# Mediator of RNA polymerase II transcription subunit 13-like (Med13l) in Mus musculus

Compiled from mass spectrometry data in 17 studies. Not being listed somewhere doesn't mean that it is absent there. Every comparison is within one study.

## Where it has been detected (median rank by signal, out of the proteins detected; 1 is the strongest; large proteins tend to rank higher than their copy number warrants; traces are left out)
IMG microglial cells: #1700 of 8100 (1 study)
cortical GFP-negative cells: #1400 of 4700 (1 study)
adipose tissue: #2500 of 6500 (1 study)
colon: #3300 of 8800 (1 study)
spermatogonia: #2700 of 4600 (1 study)
hepatoma cells: #3900 of 8600 (1 study)
heart: #3800 of 6000 (1 study)
femur: #4300 of 6200 (1 study)
hippocampal neurons: #5000 of 8000 (1 study)

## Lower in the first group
splenic follicular B cells from mice, sorted and activated in culture with anti-IgM and IL-4 for 24 h; Myc knockout vs control: 1.6-fold (n=3)

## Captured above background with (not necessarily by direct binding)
streptavidin pull-downs from mouse embryonic stem cells expressing a p300 proximity-labelling fusion; biotin-labelled p300 proximity pull-down vs no-biotin control: quantified only in Plus biotin (n=6)

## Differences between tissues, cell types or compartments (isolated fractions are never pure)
mouse neural stem cells; nucleus vs whole cell input: 2.1-fold higher (n=4)
mouse neural stem cells; nucleus vs cytosol: 3.5-fold higher (n=4)

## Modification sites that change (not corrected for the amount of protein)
S2080 phosphorylation (Q6JPI3): ULK1/ULK2 double knockout mouse embryonic fibroblasts; HBSS starvation (1 h) vs fed DMEM, in ULK1-re-expressing cells: 1.5-fold lower (n=5)
S742 phosphorylation (Q6JPI3): cultured hippocampal neurons from mouse embryos (DIV21); high KCl (56 mM, 5 min) vs low KCl (5.6 mM, 5 min): 1.8-fold higher (n=4)
S918 phosphorylation (Q6JPI3): mouse 3T3-L1 adipocytes differentiated in culture; chronic insulin vs untreated, both insulin-stimulated: 2-fold lower (n=4)
S918 phosphorylation (Q6JPI3): quiescent primary lung fibroblasts from mice, grown to confluence in culture; 32 °C vs 37 °C, both in 350 mOsm/l medium: 1.7-fold higher (n=2)
T363 phosphorylation (Q6JPI3): cortex of 4-6 week-old mice; TrkC D240A;D242A knock-in vs wild type: 1.4-fold lower (n=4)